**ahsa-1 (Activator of Hsp90 ATPase AHSA1-like N-terminal domain-containing protein), Caenorhabditis elegans**

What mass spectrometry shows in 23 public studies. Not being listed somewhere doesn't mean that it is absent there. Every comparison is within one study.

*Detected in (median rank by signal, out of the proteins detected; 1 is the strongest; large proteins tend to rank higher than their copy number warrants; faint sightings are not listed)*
embryo: rank 330 of 1900 (1 study)
whole animal: rank 560 of 4700 (4 studies, 470 to 720)
whole organism: rank 690 of 4500 (5 studies, 480 to 860)
gonad: rank 550 of 2500 (1 study)
young adult: rank 790 of 3000 (2 studies, 630 to 960)
whole worm: rank 710 of 1400 (1 study)
L4 larva: rank 780 of 1700 (1 study)
intestine: rank 890 of 2100 (1 study)
whole body: rank 850 of 1800 (3 studies, 690 to 1000)
adult worm: rank 1100 of 2100 (1 study)

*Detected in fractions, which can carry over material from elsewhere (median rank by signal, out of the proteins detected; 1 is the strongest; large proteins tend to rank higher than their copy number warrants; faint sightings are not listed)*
whole animal, insoluble fraction: rank 520 of 3900 (1 study)
whole animal, polysomes: rank 680 of 2900 (1 study)

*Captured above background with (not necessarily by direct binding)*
anti-Lys48-linked polyubiquitin IP vs anti-FLAG control IP, in immunoprecipitates from wild-type Caenorhabditis elegans at day 5 of adulthood: 3.5× (n=3)
GCN-1 pull-down vs N2 control, in GFP-Trap pull-downs from Caenorhabditis elegans: 2.2× (n=3)
DAF-16::TurboID pull-down vs control line pull-down, wild-type background, in streptavidin pull-downs of biotinylated proteins from whole Caenorhabditis elegans animals: 130× (n=3)
DAF-16::TurboID pull-down in daf-2(e1370) vs control line pull-down, in streptavidin pull-downs of biotinylated proteins from whole Caenorhabditis elegans animals: 160× (n=3)
Sip1 pull-down vs pre-immune serum control, at 20 °C, in antiserum co-immunoprecipitations from lysate of mixed-stage Caenorhabditis elegans worms: 3× (n=3)
Hsp16.2 pull-down vs pre-immune serum control, at 20 °C, in antiserum co-immunoprecipitations from lysate of mixed-stage Caenorhabditis elegans worms: 3.6× (n=3)

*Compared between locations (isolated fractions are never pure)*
gonad vs intestine, tissue pooled from five worms, in Caenorhabditis elegans: 3.1× higher (n=4)